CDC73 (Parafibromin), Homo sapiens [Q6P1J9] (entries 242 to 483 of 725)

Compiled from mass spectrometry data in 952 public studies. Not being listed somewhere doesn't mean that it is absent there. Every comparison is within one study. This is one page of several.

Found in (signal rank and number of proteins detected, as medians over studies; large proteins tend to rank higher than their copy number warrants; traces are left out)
Calu-3 cells [#2000 of 7400 (2 studies, 1300 to 2700)]
hESC-derived organoids [#2000 of 7200 (1 study)]
blastocyst [#1800 of 5800 (1 study)]
colon organoids [#2000 of 7500 (1 study)]
CD4+ CAR-T cells [#1700 of 5100 (1 study)]
A-498 cells [#2000 of 7400 (1 study)]
lentoid bodies [#2200 of 8700 (1 study)]
ChiPS4 cells [#1500 of 3900 (1 study)]
iPSC-derived astrocytes (Homo sapiens with JC polyomavirus) [#2000 of 7600 (1 study)]
DAOY cells [#1800 of 5900 (2 studies, 1600 to 2000)]
MRC-5 cells [#1600 of 4700 (2 studies, 1200 to 2000)]
QH cells [#1400 of 3500 (1 study)]
glioma stem cells [#2000 of 7000 (3 studies, 1900 to 2500)]
ES-2 cells [#1600 of 4800 (1 study)]
PLB-985 cells [#1800 of 5900 (1 study)]
MO3.13 cells [#1300 of 3200 (1 study)]
H460 cells [#1600 of 4800 (2 studies, 1400 to 1900)]
peripheral blood mononuclear cells [#1900 of 6100 (4 studies, 1700 to 3500)]
SUM159PT cells [#1800 of 5600 (5 studies, 970 to 2500)]
OKF6/TERT1 cells [#1500 of 4100 (1 study)]
COR-L24 cells [#2200 of 8500 (1 study)]
Panc 10.05 cells [#1800 of 5500 (1 study)]
SK-MEL-2 cells [#1900 of 6600 (1 study)]
NIH:OVCAR-3 cells [#1700 of 4900 (1 study)]
THP-1 cells [#1600 of 4400 (19 studies, middle half 1200 to 2000)]
OPM-2 cells [#2200 of 8100 (1 study)]
Panc-1 cells [#1900 of 6200 (6 studies, 1500 to 2200)]
HUVEC-CS cells [#1900 of 5900 (1 study)]
SiHa cells (Homo sapiens with Human papillomavirus type 16) [#1500 of 3900 (1 study)]
KM12C cells [#2000 of 6800 (1 study)]
MDA-MB-415 cells [#1500 of 4000 (1 study)]
epithelium overlying fibroblastic foci [#1200 of 2500 (1 study)]
MelJuSo cells [#1700 of 5000 (2 studies, 1600 to 1900)]
MKL-1 cells (Homo sapiens with Merkel cell polyomavirus) [#1500 of 3900 (1 study)]
OVCAR-3 cells [#2300 of 8700 (2 studies, 2200 to 2300)]
PeTa cells [#1500 of 3700 (1 study)]
LS174T cells [#1700 of 4700 (2 studies, 1200 to 2200)]
SK-N-SH cells (Homo sapiens with Severe acute respiratory syndrome coronavirus 2) [#1700 of 4600 (1 study)]
BJ-5ta cells [#2000 of 6400 (1 study)]
Expi293F cells [#1400 of 3400 (1 study)]
renal proximal tubular epithelial cells (Homo sapiens with BK polyomavirus) [#2100 of 7500 (1 study)]
A375R cells [#1900 of 5600 (1 study)]
imBMEP-A cells [#1500 of 3500 (1 study)]
renal proximal tubular epithelial cells [#2100 of 7500 (1 study)]
T2 cells [#1700 of 4700 (1 study)]
NCI-H23 cells [#1900 of 6100 (2 studies, 1800 to 2000)]
LP-1 cells [#2200 of 8100 (1 study)]
A549 cells (Homo sapiens with Influenza A virus) [#2100 of 7100 (4 studies, 1300 to 2600)]
SK-BR-3 cells [#1900 of 5600 (3 studies, 1700 to 1900)]
breast cell lines [#1200 of 2300 (1 study)]
NCI-H660 cells [#2400 of 9500 (1 study)]
HPAC cells [#2000 of 6100 (1 study)]
HEK293T cells (Homo sapiens with Severe acute respiratory syndrome coronavirus 2) [#1800 of 5200 (1 study)]
SW1463 cells [#2300 of 8600 (1 study)]
ARPE-19 cells [#2000 of 6600 (2 studies, 1300 to 2800)]
astrocytes (Homo sapiens with Severe acute respiratory syndrome coronavirus 2) [#1900 of 5600 (1 study)]
intracellular in epithelial cells (Pseudomonas aeruginosa with Homo sapiens) [#1600 of 4200 (1 study)]
lung [#2500 of 9800 (2 studies, 1700 to 3400)]
SUP-T1 cells [#1400 of 3100 (1 study)]
MDA-MB-231-LM2 cells [#1900 of 5600 (1 study)]
MCF10A cells [#2000 of 6300 (7 studies, 710 to 2400)]
MIA PaCa-2 cells [#2000 of 6100 (9 studies, middle half 1400 to 2300)]
liver sinusoidal endothelial cells [#2100 of 6800 (1 study)]
umbilical vein endothelial cells [#2000 of 5900 (3 studies, 1200 to 2500)]
T cells [#1700 of 4200 (6 studies, 1500 to 2300)]
MDA-MB-468 cells [#1900 of 5600 (5 studies, 930 to 2000)]
SCaBER cells [#1900 of 5400 (1 study)]
MCF7 and T47D cells [#2200 of 7400 (1 study)]
pancreatic duct-like organoids [#1800 of 5200 (2 studies, 1400 to 2300)]
SW1990 cells [#2200 of 7000 (1 study)]
MRC-5 cells (Homo sapiens with Simian adenovirus Y25 with Severe acute respiratory syndrome coronavirus 2) [#2000 of 5900 (1 study)]
SW1710 cells [#1300 of 2500 (1 study)]
PNT1A cells [#1900 of 5300 (1 study)]
EA.hy926 cells [#2300 of 7900 (2 studies)]
fibroblasts (Homo sapiens with human cytomegalovirus) [#2100 of 6600 (1 study)]
IGROV1 cells [#1900 of 5200 (1 study)]
A549 cells (Homo sapiens with Severe acute respiratory syndrome coronavirus 2) [#1700 of 4500 (3 studies, 1300 to 1900)]
kidney tubular epithelial cells [#2500 of 9200 (1 study)]
MNT-1 cells [#2000 of 5800 (2 studies, 1500 to 2500)]
honeycomb cyst airway [#1600 of 3500 (1 study)]
LNCaP cells [#2000 of 6000 (7 studies, 890 to 2800)]
NB4 cells [#1800 of 4900 (2 studies, 1600 to 2100)]
brainstem organoids [#1400 of 3000 (1 study)]
LUHMES cells [#1800 of 4700 (2 studies, 1700 to 2000)]
RH36 cells [#1700 of 4300 (1 study)]
pancreatic neuroendocrine neoplasm [#2200 of 7000 (1 study)]
brain endothelial cells [#2400 of 8500 (1 study)]
Ishikawa cells [#1900 of 5400 (2 studies, 1500 to 2400)]
urothelial cells [#2300 of 7500 (1 study)]
Ewing sarcoma cells [#2300 of 7300 (1 study)]
MM.1S cells [#2000 of 5600 (8 studies, middle half 1600 to 2200)]
H9 embryonic stem cells [#1800 of 4600 (1 study)]
articular chondrocytes [#2300 of 7200 (1 study)]
SNU-423 cells [#2200 of 6600 (1 study)]
urothelial cells (Homo sapiens with BK polyomavirus) [#2300 of 7500 (1 study)]
U2OS cells [#2200 of 6500 (14 studies, middle half 1800 to 2800)]
Patu-T cells [#1400 of 2800 (1 study)]
midbrain organoids [#2100 of 6300 (1 study)]
OV231 cells [#2300 of 7200 (1 study)]
monocytes (Homo sapiens with Zika virus) [#1500 of 2800 (1 study)]
iPSC-derived neurons [#2200 of 6800 (6 studies, 1400 to 3500)]
monocytes [#1500 of 2800 (1 study)]
glioblastoma cells [#2200 of 6400 (5 studies, 1400 to 3900)]
HFF-1 cells (Homo sapiens with Human betaherpesvirus 5) [#2000 of 5100 (1 study)]
pericytes [#2200 of 6500 (1 study)]
iPSC-derived midbrain progenitor cells [#2200 of 6700 (1 study)]
H1299 cells [#2400 of 7300 (3 studies, 2100 to 3600)]
astrocytes [#1700 of 4000 (2 studies, 1600 to 1900)]
H4 cells [#2000 of 5100 (1 study)]
HPB-ALL cells [#1600 of 3200 (1 study)]
HFF-1 cells [#2400 of 7200 (2 studies, 1900 to 2800)]
BT-474 cells [#2100 of 5800 (4 studies, 1300 to 2700)]
pancreas [#2200 of 6200 (3 studies, 1500 to 3800)]
HSMM-C3 cells [#1800 of 4100 (1 study)]
HepG2 cells [#2200 of 6000 (20 studies, middle half 1800 to 2400)]
induced neurons [#2300 of 6700 (4 studies, 770 to 2600)]
A1847 cells [#1900 of 4400 (1 study)]
A549 cells (Homo sapiens with Influenza B virus) [#2000 of 5300 (1 study)]
fibroblastic foci [#1500 of 2700 (1 study)]
memory T cells [#2100 of 5500 (1 study)]
breast tumor [#1900 of 4700 (4 studies, 1800 to 2000)]
head and neck squamous cell carcinoma tumor [#2700 of 9200 (1 study)]
OVSAHO cells [#2000 of 5000 (1 study)]
urothelial tumoroids [#1700 of 3800 (1 study)]
aortic endothelial cells [#2600 of 8600 (1 study)]
naive T cells [#2100 of 5400 (1 study)]
SeAx cells [#1700 of 3500 (1 study)]
kidney endothelial cells [#2600 of 8500 (1 study)]
colon cancer cells [#2200 of 6100 (1 study)]
colorectal cancer organoids [#2300 of 6300 (2 studies, 1100 to 3400)]
LX-2 cells [#2400 of 7300 (2 studies, 2200 to 2700)]
ovarian carcinoma [#1900 of 4400 (1 study)]
SK-MEL-239 cells [#2000 of 4700 (1 study)]
kidney tubules [#2000 of 5000 (1 study)]
HEK293A cells [#1900 of 4400 (1 study)]
NCI-H2030 cells [#2200 of 5600 (2 studies, 2100 to 2200)]
iPSC-derived dopaminergic neurons [#2700 of 8800 (1 study)]
AsPC-1 cells [#2100 of 5300 (2 studies, 2000 to 2200)]
melanoma [#2500 of 7300 (3 studies, 2300 to 3400)]
pluripotent stem cells [#2200 of 5600 (1 study)]
NCI-H292 cells [#2300 of 6000 (1 study)]
SW480 and SW620 cells [#1800 of 3700 (1 study)]
DLD-1 cells [#2200 of 5600 (6 studies, 1300 to 3700)]
LPS141 cells [#2400 of 6600 (1 study)]
H441 cells [#2600 of 7600 (3 studies, 940 to 2800)]
KURAMOCHI cells [#2100 of 5100 (1 study)]
vertebra bone marrow [#2200 of 5400 (1 study)]
LOUCY cells [#1800 of 3600 (1 study)]
MEG-01 cells [#2600 of 7300 (2 studies, 2500 to 2600)]
HCT-15 cells [#2300 of 5900 (2 studies, 1100 to 3500)]
PC-3 cells [#2300 of 5800 (10 studies, middle half 2000 to 2900)]
chronic lymphocytic leukemia cells [#1900 of 3800 (3 studies, 1600 to 2100)]
lung endothelial cells [#2800 of 8500 (1 study)]
HUVEC [#2400 of 6500 (5 studies, 1900 to 2600)]
CD4+CCR6+ T cells [#2100 of 5000 (1 study)]
pericytes (Homo sapiens with Human immunodeficiency virus 1 with Severe acute respiratory syndrome coronavirus 2) [#2400 of 6500 (1 study)]
SNU-387 cells [#2400 of 6300 (2 studies)]
U-87 MG cells [#2700 of 7900 (2 studies, 2600 to 2800)]
pancreatic islets [#2300 of 5800 (2 studies, 2300 to 2400)]
pericytes (Homo sapiens with Severe acute respiratory syndrome coronavirus 2) [#2500 of 6500 (1 study)]
cerebral organoids [#2300 of 5700 (8 studies, middle half 2000 to 2500)]
spleen [#1700 of 3200 (1 study)]
MOLT-16 cells [#1800 of 3400 (1 study)]
MUTZ-3 cells [#2000 of 4200 (1 study)]
CCRF-CEM cells [#1800 of 3600 (1 study)]
C1R cells [#1500 of 2200 (1 study)]
pancreatic cancer cell lines [#1800 of 3500 (1 study)]
HMy2.C1R cells [#2700 of 7700 (1 study)]
iPSC-derived cardiomyocyte differentiation culture [#2000 of 4400 (1 study)]
liver endothelial cells [#2800 of 8400 (1 study)]
HSC-6 cells [#1800 of 3200 (1 study)]
trophoblast stem cells [#2200 of 5200 (2 studies, 2200 to 2300)]
cancer-associated fibroblasts [#2600 of 6700 (2 studies, 1500 to 3600)]
adrenal gland [#2600 of 6900 (2 studies, 1500 to 3700)]
IMR-90 cells [#2700 of 7500 (1 study)]
GAMG cells [#2600 of 7000 (2 studies, 2200 to 3000)]
THP-1 macrophages [#2200 of 4900 (7 studies, 1300 to 2900)]
activated CD4+ T cells [#1800 of 3400 (1 study)]
HK-2 cells (Homo sapiens with Severe acute respiratory syndrome coronavirus 2) [#2100 of 4300 (1 study)]
bone marrow mesenchymal stromal cells [#2400 of 5800 (1 study)]
C-28/I2 cells [#2000 of 3800 (1 study)]
cardiac endothelial cells [#2900 of 8400 (1 study)]
brain microvascular endothelial cells [#2200 of 4900 (5 studies, 2000 to 2900)]
AMO-1 cells [#2000 of 3900 (2 studies, 930 to 3100)]
BE(2)-C cells [#2800 of 7400 (1 study)]
granulosa cells [#2300 of 5200 (2 studies, 2100 to 2500)]
skin fibroblasts [#2400 of 5700 (3 studies, 2300 to 5100)]
WM-266-4 cells [#1600 of 2500 (1 study)]
mammary epithelial and breast cancer cell lines [#2100 of 4300 (1 study)]
iPSC-derived cardiomyocytes [#2600 of 6200 (5 studies, 1600 to 4400)]
skin-derived mast cells [#2100 of 4100 (1 study)]
metastatic pancreatic ductal adenocarcinoma tumor [#2800 of 7000 (1 study)]
CaOV3 cells [#2300 of 5000 (1 study)]
HCC1937 cells [#2100 of 4100 (1 study)]
blood outgrowth endothelial cells [#3000 of 8300 (1 study)]
HSB-2 cells [#1900 of 3300 (1 study)]
N/TERT keratinocytes [#2300 of 4700 (1 study)]
PEER cells [#1900 of 3400 (1 study)]
synovial membrane [#2800 of 7000 (1 study)]
PEO1 cells [#2600 of 6300 (1 study)]
P12-ICHIKAWA cells [#1900 of 3300 (1 study)]
low-grade serous ovarian carcinoma cell lines [#2500 of 5500 (1 study)]
THP-1 cells (Homo sapiens with Semliki Forest virus) [#2400 of 4900 (1 study)]
OE19 cells [#1900 of 3200 (1 study)]
CD34+ bone marrow cells [#2200 of 4100 (1 study)]
craniopharyngioma [#2000 of 3600 (1 study)]
iPSC-derived macrophages [#2900 of 7200 (2 studies, 2700 to 3100)]
brain organoids (Homo sapiens with Oropouche virus) [#2400 of 5200 (1 study)]
glioblastoma stem cells [#2000 of 3400 (1 study)]
retinal pigment epithelium [#2900 of 7100 (1 study)]
LS1034 cells [#3000 of 7900 (1 study)]
ovarian tumor [#2900 of 7300 (3 studies, 1900 to 3200)]
RERF-LC-KJ cells [#1900 of 3300 (1 study)]
regulatory T cells [#1900 of 3100 (1 study)]
RCC4 cells [#2700 of 6300 (1 study)]
BxPC-3 cells [#2000 of 3400 (2 studies)]
iPSC-derived microglia [#2800 of 6700 (2 studies, 2200 to 3500)]
paraganglioma [#2000 of 3500 (1 study)]
keratinocytes [#2200 of 4200 (4 studies, 2100 to 2600)]
breast [#2800 of 6600 (2 studies, 1300 to 4300)]
hepatic stellate cells [#2800 of 6400 (1 study)]
synovial fibroblasts [#2700 of 6000 (1 study)]
exocrine pancreas [#2600 of 5800 (2 studies, 2600 to 2700)]
CD3+ T cells [#1900 of 3100 (1 study)]
patient-derived tumoroids [#2900 of 6600 (1 study)]
hematopoietic stem cells [#2100 of 3500 (1 study)]
conventional CD4+ T cells [#1900 of 3000 (1 study)]
induced regulatory T cells [#2100 of 3500 (1 study)]
U251 cells [#2900 of 6600 (2 studies, 2500 to 3200)]
dermal fibroblasts [#2800 of 6200 (4 studies, 1500 to 4700)]
ACH-3P cells [#1800 of 2600 (1 study)]
coronary artery endothelial cells [#2400 of 4800 (2 studies, 2100 to 2800)]
WPMY-1 cells [#2000 of 3100 (1 study)]
kidney tubulointerstitium [#2900 of 6800 (1 study)]
endothelial colony forming cells [#3200 of 8300 (1 study)]
A549-ACE2 cells (Homo sapiens with Severe acute respiratory syndrome-related coronavirus) [#2700 of 5700 (1 study)]
KARPAS-45 cells [#2100 of 3400 (1 study)]
prostate cancer organoids [#3000 of 7100 (1 study)]
SK-OV-3 cells [#2500 of 4800 (3 studies, 2300 to 2500)]
anterior lens capsule [#2600 of 5500 (1 study)]
differentiated neural progenitor cells [#2800 of 5900 (1 study)]
urothelial tumor cells [#2200 of 3700 (1 study)]